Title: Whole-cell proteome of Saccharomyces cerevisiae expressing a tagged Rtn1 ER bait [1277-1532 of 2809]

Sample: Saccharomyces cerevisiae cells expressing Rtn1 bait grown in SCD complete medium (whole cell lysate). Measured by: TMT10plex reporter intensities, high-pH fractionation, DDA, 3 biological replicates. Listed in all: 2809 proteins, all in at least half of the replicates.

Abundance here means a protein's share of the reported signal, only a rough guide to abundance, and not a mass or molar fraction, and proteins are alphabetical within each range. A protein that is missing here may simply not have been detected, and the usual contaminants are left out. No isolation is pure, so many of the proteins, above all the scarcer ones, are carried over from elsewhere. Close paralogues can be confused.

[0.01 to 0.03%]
ADP1
AIM17
AIM2
AIM36
AIM41
AIM46
ALR1
ANP1
APD1
APE4
APL3
APL5
ARI1
ASP1
ATG42
BET2
BNA5
BPT1
BUD13
BUL1
BUL2
CAB2
CAJ1
CBC2
CBF2
CCC1
CCW14
CDC31
CDC55
CGI121
CHS1
CHZ1
CIR1
CMK1
CMK2
CNM67
COA6
COQ3
COQ6
COQ8
CSE1
CUP1-1
CWP1
DBP7
DBP8
DIM1
DIS3
DOS2
DRS2
DUF1
DUG2
DUS1
DYN1
EAF3
ECM1
EFG1
EHD3
ERO1
EXG1
FBP26
FCF2
FMP16
FMP25
FMP41
FPR4
FSH3
GAL83
GEA2
GET2
GET3
GET4
GID8
GLC3
GLE1
GLE2
GLO2
GNA1
GPM2
GPN2
GPX2
GYL1
HCH1
HDA2
HDA3
HIS1
HIS2
HOS3
HSP10
HTB1
HXT1
HYP2
IDH1
IML2
IOC2
IPI1
IRA1
IRC24
IRC25
KEX1
KIN4
KTR1
LEO1
LOC1
MAF1
MAG2
MAM3
MAS1
MCR1
MCX1
MDH3
MDR1
MET12
MET13
MGA2
MIC19
MIC27
MIC60
MIT1
MKT1
MMS2
MNN5
MNP1
MPM1
MRP51
MRPL1
MRPL3
MRPL9
MXR1
MYO4
NCP1
NGG1
NGL2
NGR1
NMD2
NOT5
NPL4
NUP120
NUP53
NUP82
NUT1
OM14
OPI1
OTU2
PAC10
PAD1
PAN2
PAP2
PBA1
PDS5
PEP8
PEX14
PFY1
PHO85
PIK1
PIP2
PMC1
PNP1
POL30
POL31
POP5
PPN1
PRM15
PRO1
PRP19
RDI1
RDS3
REH1
RFC4
RHO1
RIF1
RIP1
RKM1
RLF2
RMT2
RNR2
RPB4
RPL23A
RPT4
RRF1
RRP6
RSN1
RTT103
SAD1
SAM37
SAP155
SAT4
SDO1
SEC15
SEC17
SET5
SFA1
SGN1
SHE3
SKY1
SNF4
SNF5
SNX4
SOG2
SQT1
SRY1
SSB1
SSF2
SSP120
SSQ1
SST2
STE5
STR3
SVF1
TAE1
TAF1
TAF14
TAF4
TAZ1
TDA10
TFC3
TGL4
TIM13
TMA16
TMT1
TRM10
TRM8
TY1B-MR1
UBP14
UBX4
UTH1
UTP13
UTP5
UTR4
VAC7
VHS2
VPS16
VTI1
VTS1
WHI3
YAP1
YBL028C
YCK3
YCR090C
YCR102C
YER134C
YGL159W
YGR266W
YHR097C
YHR112C
YJR096W
YLR413W
YMC1
YMR090W
YMR178W
YMR196W
YPK3
YPK9
YPL225W
YPP1
YPT31
YRF1-1